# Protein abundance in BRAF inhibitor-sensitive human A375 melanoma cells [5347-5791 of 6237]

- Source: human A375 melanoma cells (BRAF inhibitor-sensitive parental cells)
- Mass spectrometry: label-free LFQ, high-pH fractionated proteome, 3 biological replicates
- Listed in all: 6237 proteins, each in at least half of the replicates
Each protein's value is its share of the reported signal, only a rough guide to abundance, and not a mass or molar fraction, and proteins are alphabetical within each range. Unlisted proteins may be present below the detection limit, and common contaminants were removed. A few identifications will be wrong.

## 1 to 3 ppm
Symbol,Protein
ABLIM1,Actin-binding LIM protein 1
ADAM17,Disintegrin and metalloproteinase domain-containing protein 17
AIRIM,AFG2-interacting ribosome maturation factor
AJUBA,LIM domain-containing protein ajuba
ALDH4A1,"Delta-1-pyrroline-5-carboxylate dehydrogenase, mitochondrial"
ALDH5A1,"Succinate-semialdehyde dehydrogenase, mitochondrial"
ALKBH4,Alpha-ketoglutarate-dependent dioxygenase alkB homolog 4
ALKBH6,Probable RNA/DNA demethylase ALKBH6
AMBRA1,Activating molecule in BECN1-regulated autophagy protein 1
ANGPTL2,Angiopoietin-related protein 2
ANKRD39,Ankyrin repeat domain-containing protein 39
ANKRD44,Serine/threonine-protein phosphatase 6 regulatory ankyrin repeat subunit B
AP3B2,AP-3 complex subunit beta-2
AP4M1,AP-4 complex subunit mu-1
APBB1,Amyloid beta precursor protein binding family B member 1
APC,Adenomatous polyposis coli protein
APEX2,DNA-(apurinic or apyrimidinic site) endonuclease 2
APLP2,Amyloid beta precursor like protein 2
ARRB2,Beta-arrestin-2
ASMTL,Probable bifunctional dTTP/UTP pyrophosphatase/methyltransferase protein
ASRGL1,Isoaspartyl peptidase/L-asparaginase
B3GNT7,"UDP-GlcNAc:betaGal beta-1,3-N-acetylglucosaminyltransferase 7"
BCAM,Basal cell adhesion molecule
BCL2L2,Bcl-2-like protein 2
BCR,Breakpoint cluster region protein
BEND3,BEN domain-containing protein 3
BICRA,BRD4-interacting chromatin-remodeling complex-associated protein
BLOC1S5,Biogenesis of lysosome-related organelles complex 1 subunit 5
BORCS6,BLOC-1-related complex subunit 6
BPHL,Serine hydrolase BPHL
C19orf47,Uncharacterized protein C19orf47
C1orf174,UPF0688 protein C1orf174
C1orf226,Uncharacterized protein C1orf226
C2orf68,UPF0561 protein C2orf68
C2orf76,UPF0538 protein C2orf76
C8orf82,UPF0598 protein C8orf82
CA13,Carbonic anhydrase 13
CADPS2,Calcium-dependent secretion activator 2
CAMKK2,Calcium/calmodulin-dependent protein kinase kinase 2
CARMIL1,F-actin-uncapping protein LRRC16A
CASKIN2,Caskin-2
CBR4,3-oxoacyl-[acyl-carrier-protein] reductase
CCDC71L,Coiled-coil domain-containing protein 71L
CCDC9,Coiled-coil domain-containing protein 9
CCDC90B,Coiled-coil domain containing 90B
CCP110,Centriolar coiled-coil protein of 110 kDa
CDC25C,M-phase inducer phosphatase 3
CDC7,Cell division cycle 7-related protein kinase
CEBPB,CCAAT/enhancer-binding protein beta
CEMIP,Cell migration-inducing and hyaluronan-binding protein
CENATAC,Centrosomal AT-AC splicing factor
CENPE,Centromere-associated protein E
CENPU,Centromere protein U
CEP192,Centrosomal protein of 192 kDa
CEP78,Centrosomal protein of 78 kDa
CHCHD7,Coiled-coil-helix-coiled-coil-helix domain-containing protein 7
CHD3,Chromodomain-helicase-DNA-binding protein 3
CHD9,Chromodomain-helicase-DNA-binding protein 9
CHMP6,Charged multivesicular body protein 6
CLCN7,H(+)/Cl(-) exchange transporter 7
CLIP2,CAP-Gly domain-containing linker protein 2
COL1A2,Collagen alpha-2(I) chain
COL5A2,Collagen alpha-2(V) chain
COL6A2,Collagen alpha-2(VI) chain
COQ3,"Ubiquinone biosynthesis O-methyltransferase, mitochondrial"
COQ7,"NADPH-dependent 3-demethoxyubiquinone 3-hydroxylase, mitochondrial"
CRACR2A,EF-hand calcium-binding domain-containing protein 4B
CRTC2,CREB-regulated transcription coactivator 2
CRYBG3,Very large A-kinase anchor protein
CTH,Cystathionine gamma-lyase
CTNNBIP1,Beta-catenin-interacting protein 1
CYB5R4,Cytochrome b5 reductase 4
CYBC1,Cytochrome b-245 chaperone 1
DDAH2,Putative hydrolase DDAH2
DDX60,Probable ATP-dependent RNA helicase DDX60
DENND4B,DENN domain-containing protein 4B
DGCR8,Microprocessor complex subunit DGCR8
DGLUCY,"D-glutamate cyclase, mitochondrial"
DIXDC1,Dixin
DNAAF2,Protein kintoun
DNAJC21,DnaJ homolog subfamily C member 21
DNMT3A,DNA (cytosine-5)-methyltransferase 3A
DUSP4,Dual specificity protein phosphatase 4
DVL1,Segment polarity protein dishevelled homolog DVL-1
DYNC2LI1,Cytoplasmic dynein 2 light intermediate chain 1
DYNLT3,Dynein light chain Tctex-type 3
EAPP,E2F-associated phosphoprotein
EBF3/EBF1,Transcription factor COE3
ECSIT,"Evolutionarily conserved signaling intermediate in Toll pathway, mitochondrial"
EEF1AKMT4/EEF1AKMT4-ECE2,EEF1A lysine methyltransferase 4
EIF4ENIF1,Eukaryotic translation initiation factor 4E transporter
ELP4,Elongator complex protein 4
ENSP00000216962_p.D502N,
ENSP00000489051_p.P685A,
EP300,Histone acetyltransferase p300
EPHB2,Ephrin type-B receptor 2
EPHB4,Ephrin type-B receptor 4
FAM204A,Protein FAM204A
FARP2,"FERM, ARHGEF and pleckstrin domain-containing protein 2"
FBXL6,F-box/LRR-repeat protein 6
FBXO28,F-box only protein 28
FEM1B,Protein fem-1 homolog B
FHL1,Four and a half LIM domains protein 1
FOXC2,Forkhead box protein C2
FRMD4A,FERM domain-containing protein 4A
FRMD6,FERM domain-containing protein 6
FUNDC1,FUN14 domain-containing protein 1
FUT11,GDP-fucose protein O-fucosyltransferase 4
FUT8,"Alpha-(1,6)-fucosyltransferase"
GALT,Galactose-1-phosphate uridylyltransferase
GATAD1,GATA zinc finger domain-containing protein 1
GATD1,Glutamine amidotransferase-like class 1 domain-containing protein 1
GFER,FAD-linked sulfhydryl oxidase ALR
GGA3,ADP-ribosylation factor-binding protein GGA3
GLMP,Glycosylated lysosomal membrane protein
GLT8D1,Glycosyltransferase 8 domain-containing protein 1
GMIP,GEM-interacting protein
GNB5,Guanine nucleotide-binding protein subunit beta-5
GNPAT,Dihydroxyacetone phosphate acyltransferase
GNPTG,N-acetylglucosamine-1-phosphotransferase subunit gamma
GORAB,RAB6-interacting golgin
GPALPP1,GPALPP motifs-containing protein 1
GPN2,GPN-loop GTPase 2
GPR107,Protein GPR107
GSTM2,Glutathione S-transferase Mu 2
GTF2H4,General transcription factor IIH subunit 4
GTF2H5,General transcription factor IIH subunit 5
H7C417,CRAL-TRIO domain-containing protein
HCFC2,Host cell factor 2
HDAC4,Histone deacetylase 4
HECTD4,Probable E3 ubiquitin-protein ligase HECTD4
HEXIM2,Protein HEXIM2
HGFAC,Hepatocyte growth factor activator serine protease
HOMER1,Homer protein homolog 1
HPS6,BLOC-2 complex member HPS6
HRAS,GTPase HRas
HSPBAP1,HSPB1-associated protein 1
HSPG2,Basement membrane-specific heparan sulfate proteoglycan core protein
HYCC1,Hyccin
IL1RAP,Interleukin-1 receptor accessory protein
IMUP,Immortalization up-regulated protein
ING5,Inhibitor of growth protein 5
INPP1,Inositol polyphosphate 1-phosphatase
ITFG1,T-cell immunomodulatory protein
ITFG2,KICSTOR complex protein ITFG2
ITSN1,Intersectin-1
JUN,Transcription factor Jun
KCTD12,BTB/POZ domain-containing protein KCTD12
KDM5B,Lysine-specific demethylase 5B
KLHDC2,Kelch domain-containing protein 2
KLHL11,Kelch-like protein 11
KLHL20,Kelch-like protein 20
KLHL21,Kelch-like protein 21
KYAT1,Kynurenine--oxoglutarate transaminase 1
LACTB,"Serine beta-lactamase-like protein LACTB, mitochondrial"
LAMTOR4,Ragulator complex protein LAMTOR4
LEMD3,Inner nuclear membrane protein Man1
LIN52,Protein lin-52 homolog
LIX1L,LIX1-like protein
LMO7,LIM domain only protein 7
LNPK,Endoplasmic reticulum junction formation protein lunapark
LRCH1,Leucine-rich repeat and calponin homology domain-containing protein 1
LRIG3,Leucine-rich repeats and immunoglobulin-like domains protein 3
LTO1,Protein LTO1 homolog
MALSU1,Mitochondrial assembly of ribosomal large subunit protein 1
MANEA,"Glycoprotein endo-alpha-1,2-mannosidase"
MAP2K5,Dual specificity mitogen-activated protein kinase kinase 5
MASTL,Serine/threonine-protein kinase greatwall
MED19,Mediator of RNA polymerase II transcription subunit 19
MED6,Mediator of RNA polymerase II transcription subunit 6
METTL9,Protein-L-histidine N-pros-methyltransferase
MID1IP1,Mid1-interacting protein 1
MKNK1,MAP kinase-interacting serine/threonine-protein kinase 1
MLLT6,Protein AF-17
MLYCD,"Malonyl-CoA decarboxylase, mitochondrial"
MMADHC,Cobalamin trafficking protein CblD
MON1A,Vacuolar fusion protein MON1 homolog A
MPP2,MAGUK p55 subfamily member 2
MPV17L2,Mpv17-like protein 2
MRPL35,Large ribosomal subunit protein bL35m
MT-ND2,NADH-ubiquinone oxidoreductase chain 2
MTFR1,Mitochondrial fission regulator 1
MX2,Interferon-induced GTP-binding protein Mx2
NABP1,SOSS complex subunit B2
NAGLU,Alpha-N-acetylglucosaminidase
NEK6,Serine/threonine-protein kinase Nek6
NGLY1,Peptide-N(4)-(N-acetyl-beta-glucosaminyl)asparagine amidase
NKIRAS2,NF-kappa-B inhibitor-interacting Ras-like protein 2
NOM1,Nucleolar MIF4G domain-containing protein 1
NOPCHAP1,NOP protein chaperone 1
NPAT,Protein NPAT
NPEPL1,Probable aminopeptidase NPEPL1
NR2F2,COUP transcription factor 2
NRDE2,Nuclear exosome regulator NRDE2
OFD1,Centriole and centriolar satellite protein OFD1
OGFOD3,2-oxoglutarate and iron-dependent oxygenase domain-containing protein 3
OSBPL1A,Oxysterol-binding protein-related protein 1
OSBPL2,Oxysterol-binding protein-related protein 2
OSBPL6,Oxysterol-binding protein-related protein 6
OTULIN,Ubiquitin thioesterase otulin
P3H2,Prolyl 3-hydroxylase 2
PANK3,Pantothenate kinase 3
PARS2,"Probable proline--tRNA ligase, mitochondrial"
PATZ1,"POZ-, AT hook-, and zinc finger-containing protein 1"
PBXIP1,Pre-B-cell leukemia transcription factor-interacting protein 1
PCBD1,Pterin-4-alpha-carbinolamine dehydratase
PCGF2,Polycomb group RING finger protein 2
PCGF6,Polycomb group RING finger protein 6
PCNT,Pericentrin
PDK3,"[Pyruvate dehydrogenase (acetyl-transferring)] kinase isozyme 3, mitochondrial"
PDSS2,All trans-polyprenyl-diphosphate synthase PDSS2
PGS1,"CDP-diacylglycerol--glycerol-3-phosphate 3-phosphatidyltransferase, mitochondrial"
PHAF1,Phagosome assembly factor 1
PHF21A,PHD finger protein 21A
PIAS1,E3 SUMO-protein ligase PIAS1
PIBF1,Progesterone-induced-blocking factor 1
PLA2G15,Lysosomal phospholipase A and acyltransferase
PLD1,Phospholipase D1
PLEKHA3,Pleckstrin homology domain-containing family A member 3
PMM1,Phosphomannomutase 1
POFUT2,GDP-fucose protein O-fucosyltransferase 2
POU3F2/POU3F3/POU3F1,"POU domain, class 3, transcription factor 2"
PPP1R21,Protein phosphatase 1 regulatory subunit 21
PPP3CC,Serine/threonine-protein phosphatase 2B catalytic subunit gamma isoform
PRELID3B,PRELI domain containing protein 3B
PROSER2,Proline and serine-rich protein 2
PUS7L,Pseudouridylate synthase PUS7L
PXYLP1,2-phosphoxylose phosphatase 1
R3HCC1L,Coiled-coil domain-containing protein R3HCC1L
RAB27A,Ras-related protein Rab-27A
RAB6B,Ras-related protein Rab-6B
RALGAPA2,Ral GTPase-activating protein subunit alpha-2
RAP1A,Ras-related protein Rap-1A
RBSN,Rabenosyn-5
RCAN1,Calcipressin-1
RCN3,Reticulocalbin-3
RFX5,DNA-binding protein RFX5
RGP1,RAB6A-GEF complex partner protein 2
RGS19,Regulator of G-protein signaling 19
RILPL1,RILP-like protein 1
RIMKLB,Beta-citrylglutamate synthase B
RNF126,E3 ubiquitin-protein ligase RNF126
RNF169,E3 ubiquitin-protein ligase RNF169
RNF25,E3 ubiquitin-protein ligase RNF25
RNF34,E3 ubiquitin-protein ligase RNF34
RPL26L1,Ribosomal protein uL24-like
RPUSD4,"Pseudouridylate synthase RPUSD4, mitochondrial"
RSRC1,Serine/Arginine-related protein 53
RTL8C/RTL8A,Retrotransposon Gag-like protein 8C
RUFY2,RUN and FYVE domain-containing protein 2
RXRA/RXRG,Retinoic acid receptor RXR-alpha
SASH1,SAM and SH3 domain-containing protein 1
SCAF11,Protein SCAF11
SCRN2,Secernin-2
SDHC,"Succinate dehydrogenase cytochrome b560 subunit, mitochondrial"
SEMA7A,Semaphorin-7A
SENP7,Sentrin-specific protease 7
SGPL1,Sphingosine-1-phosphate lyase 1
SGTB,Small glutamine-rich tetratricopeptide repeat-containing protein beta
SH2B1,SH2B adapter protein 1
SH3BP5L,SH3 domain-binding protein 5-like
SIAE,Sialate O-acetylesterase
SIK3,Serine/threonine-protein kinase SIK3
SIKE1,Suppressor of IKBKE 1
SIRPA,Tyrosine-protein phosphatase non-receptor type substrate 1
SIRT2,NAD-dependent protein deacetylase sirtuin-2
SIX1/SIX2,Homeobox protein SIX1
SKA1,SKA complex subunit 1
SLC25A17,Peroxisomal membrane protein PMP34
SLC25A19,Mitochondrial thiamine pyrophosphate carrier
SLC27A1,Long-chain fatty acid transport protein 1
SLC27A4,Long-chain fatty acid transport protein 4
SLC29A1,Equilibrative nucleoside transporter 1
SNAP47,Synaptosomal-associated protein 47
SNAPC4,snRNA-activating protein complex subunit 4
SORT1,Sortilin
SOWAHC,Ankyrin repeat domain-containing protein SOWAHC
SP2,Transcription factor Sp2
SPG11,Spatacsin
SPHK2,Sphingosine kinase 2
SQOR,"Sulfide:quinone oxidoreductase, mitochondrial"
SRSF8,Serine/arginine-rich splicing factor 8
STBD1,Starch-binding domain-containing protein 1
STMN1,Stathmin
SUOX,"Sulfite oxidase, mitochondrial"
TACC2,Transforming acidic coiled-coil-containing protein 2
TAF8,Transcription initiation factor TFIID subunit 8
TANGO6,Transport and Golgi organization protein 6 homolog
TAP1,Antigen peptide transporter 1
TASOR2,Protein TASOR 2
TATDN3,Deoxyribonuclease TATDN3
TBC1D17,TBC1 domain family member 17
TCF25,Ribosome quality control complex subunit TCF25
TDP2,Tyrosyl-DNA phosphodiesterase 2
TEFM,"Transcription elongation factor, mitochondrial"
TFPT,TCF3 fusion partner
TMEM181,Transmembrane protein 181
TMEM245,Transmembrane protein 245
TNFRSF12A,Tumor necrosis factor receptor superfamily member 12A
TNFRSF21,Tumor necrosis factor receptor superfamily member 21
TNRC6C,Trinucleotide repeat-containing gene 6C protein
TNS2,Tensin-2
TRAF3IP2,E3 ubiquitin ligase TRAF3IP2
TRAPPC13,Trafficking protein particle complex subunit 13
TRIM2,Tripartite motif-containing protein 2
TRIM3,Tripartite motif-containing protein 3
TRIM38,E3 ubiquitin-protein ligase TRIM38
TRIM62,E3 ubiquitin-protein ligase TRIM62
TSR3,18S rRNA aminocarboxypropyltransferase
TUBGCP5,Gamma-tubulin complex component 5
TUBGCP6,Gamma-tubulin complex component 6
TWNK,Twinkle mtDNA helicase
TYSND1,Peroxisomal leader peptide-processing protease
UBA7,Ubiquitin-like modifier-activating enzyme 7
UBAP1,Ubiquitin-associated protein 1
UBE3B,Ubiquitin-protein ligase E3B
USE1,Vesicle transport protein USE1
USF2,Upstream stimulatory factor 2
USP38,Ubiquitin carboxyl-terminal hydrolase 38
VPS72,Vacuolar protein sorting-associated protein 72 homolog
VTI1B,Vesicle transport through interaction with t-SNAREs homolog 1B
WARS2,"Tryptophan--tRNA ligase, mitochondrial"
WDR83,WD repeat domain-containing protein 83
WIPI1,WD repeat domain phosphoinositide-interacting protein 1
XPC,DNA repair protein complementing XP-C cells
ZBTB10,Zinc finger and BTB domain-containing protein 10
ZC3H8,Zinc finger CCCH domain-containing protein 8
ZDHHC17,Palmitoyltransferase ZDHHC17
ZDHHC5,Palmitoyltransferase ZDHHC5
ZFAND1,AN1-type zinc finger protein 1
ZHX3,Zinc fingers and homeoboxes protein 3
ZMIZ2,Zinc finger MIZ domain-containing protein 2
ZMYM1,Zinc finger MYM-type protein 1
ZNF106,Zinc finger protein 106
ZNF121,Zinc finger protein 121
ZNF316,Zinc finger protein 316
ZNF462,Zinc finger protein 462
ZNF629,Zinc finger protein 629
ZNF800,Zinc finger protein 800
ZZZ3,ZZ-type zinc finger-containing protein 3

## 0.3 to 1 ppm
Gene name,Name
AADAT,"Kynurenine/alpha-aminoadipate aminotransferase, mitochondrial"
AMMECR1,Nuclear protein AMMECR1
ANKRD10,Ankyrin repeat domain-containing protein 10
BAG4,BAG family molecular chaperone regulator 4
BCOR,BCL-6 corepressor
CAMSAP1,Calmodulin-regulated spectrin-associated protein 1
CHCHD6,MICOS complex subunit MIC25
CISD3,"CDGSH iron-sulfur domain-containing protein 3, mitochondrial"
CMTR2,Cap-specific mRNA (nucleoside-2'-O-)-methyltransferase 2
CRELD2,Protein disulfide isomerase CRELD2
CXCL1,Growth-regulated alpha protein
DCAF10,DDB1- and CUL4-associated factor 10
DFFB,DNA fragmentation factor subunit beta
DHRS1,Dehydrogenase/reductase SDR family member 1
DIP2A,Disco-interacting protein 2 homolog A
DNA2,DNA replication ATP-dependent helicase/nuclease DNA2
DOCK6,Dedicator of cytokinesis protein 6
EFR3A,Protein EFR3 homolog A
ELAVL2,ELAV-like protein 2
FAM234B,Protein FAM234B
FRMD8,FERM domain-containing protein 8
GAGE13/GAGE2A/GAGE12J/…,G antigen 13
GMEB2,Glucocorticoid modulatory element-binding protein 2
GNAO1,Guanine nucleotide-binding protein G(o) subunit alpha
HAPLN1,Hyaluronan and proteoglycan link protein 1
HDAC8,Histone deacetylase 8
HEATR5A,HEAT repeat-containing protein 5A
HELB,DNA helicase B
HTRA1,Serine protease HTRA1
IGFBP7,Insulin-like growth factor-binding protein 7
KANSL2,KAT8 regulatory NSL complex subunit 2
KANSL3,KAT8 regulatory NSL complex subunit 3
KHDRBS3,"KH domain-containing, RNA-binding, signal transduction-associated protein 3"
KHNYN,Protein KHNYN
LDLRAP1,Low density lipoprotein receptor adapter protein 1
LENG9,Leukocyte receptor cluster member 9
LONP2,"Lon protease homolog 2, peroxisomal"
LRRC42,Leucine-rich repeat-containing protein 42
LSM11,U7 snRNA-associated Sm-like protein LSm11
MAP4K2,Mitogen-activated protein kinase kinase kinase kinase 2
MCM8,DNA helicase MCM8
MCRIP2,MAPK regulated corepressor interacting protein 2
MED13L,Mediator of RNA polymerase II transcription subunit 13-like
MELK,Maternal embryonic leucine zipper kinase
METTL21A,Protein N-lysine methyltransferase METTL21A
MIA2,Melanoma inhibitory activity protein 2
MICU1,"Calcium uptake protein 1, mitochondrial"
MYCBP2,E3 ubiquitin-protein ligase MYCBP2
NAA16,"N-alpha-acetyltransferase 16, NatA auxiliary subunit"
NAA80,N-alpha-acetyltransferase 80
NFX1,Transcriptional repressor NF-X1
NGRN,Neugrin
NUDT11/NUDT10,Diphosphoinositol polyphosphate phosphohydrolase 3-beta
OSTM1,Osteopetrosis-associated transmembrane protein 1
PBX2,Pre-B-cell leukemia transcription factor 2
PIK3CD,"Phosphatidylinositol 4,5-bisphosphate 3-kinase catalytic subunit delta isoform"
PIK3R2,Phosphatidylinositol 3-kinase regulatory subunit beta
PIP4P1,"Type 1 phosphatidylinositol 4,5-bisphosphate 4-phosphatase"
PLD2,Phospholipase D2
PLXDC2,Plexin domain-containing protein 2
PNPLA2,Patatin-like phospholipase domain-containing protein 2
POLR3H,DNA-directed RNA polymerase III subunit RPC8
POT1,Protection of telomeres protein 1
PRDM10,PR domain zinc finger protein 10
PRMT9,Protein arginine N-methyltransferase 9
RAPGEF2,Rap guanine nucleotide exchange factor 2
RARS2,"Probable arginine--tRNA ligase, mitochondrial"
RASSF1,Ras association domain-containing protein 1
RFX3/RFX2,Transcription factor RFX3
RGPD5/RGPD8,RANBP2-like and GRIP domain-containing protein 5/6
RIGI,Antiviral innate immune response receptor RIG-I
RNF135,E3 ubiquitin-protein ligase RNF135
RPUSD1,RNA pseudouridylate synthase domain-containing protein 1
RRAS,Ras-related protein R-Ras
RSBN1,Lysine-specific demethylase 9
RUSC2,AP-4 complex accessory subunit RUSC2
S100A3,Protein S100-A3
SECISBP2,Selenocysteine insertion sequence-binding protein 2
SH3RF1,E3 ubiquitin-protein ligase SH3RF1
SLC41A1,Solute carrier family 41 member 1
SLC6A15,Sodium-dependent neutral amino acid transporter B(0)AT2
SPRY2,Protein sprouty homolog 2
SSH3,Protein phosphatase Slingshot homolog 3
STXBP5,Syntaxin-binding protein 5
SUN1,SUN domain-containing protein 1
TBC1D1,TBC1 domain family member 1
TCEAL1,Transcription elongation factor A protein-like 1
TDRKH,Tudor and KH domain-containing protein
TIFA,TRAF-interacting protein with FHA domain-containing protein A
TMEM59,Transmembrane protein 59
TMPPE,Transmembrane protein with metallophosphoesterase domain
TNFAIP8,Tumor necrosis factor alpha-induced protein 8
TOGARAM1,TOG array regulator of axonemal microtubules protein 1
TPRN,Taperin
TRAF5,TNF receptor-associated factor 5
TRIM5,Tripartite motif-containing protein 5
TRMU,Mitochondrial tRNA-specific 2-thiouridylase 1
TTC8,Tetratricopeptide repeat protein 8
TUT4,Terminal uridylyltransferase 4
TXNDC15,Thioredoxin domain-containing protein 15
UBAC2,Ubiquitin-associated domain-containing protein 2
VMP1,Vacuole membrane protein 1
WASF1,Actin-binding protein WASF1
WDFY2,WD repeat and FYVE domain-containing protein 2
ZBTB2,Zinc finger and BTB domain-containing protein 2